Rattus norvegicus Q5RJT0, Ashwin

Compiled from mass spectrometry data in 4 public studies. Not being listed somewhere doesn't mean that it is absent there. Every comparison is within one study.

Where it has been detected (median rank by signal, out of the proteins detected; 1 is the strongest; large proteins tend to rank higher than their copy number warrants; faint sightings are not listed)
RCS cells — rank 2200 of 3400 (1 study)
heart primordium — rank 3600 of 7200 (1 study)
testis — rank 3600 of 5600 (1 study)
primitive heart tube — rank 4400 of 7100 (1 study)

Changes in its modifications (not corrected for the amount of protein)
S193 phosphorylation (Q5RJT0): differentiated rat L6 myotubes; hyperosmotic stress vs untreated: 4-fold higher (n=3)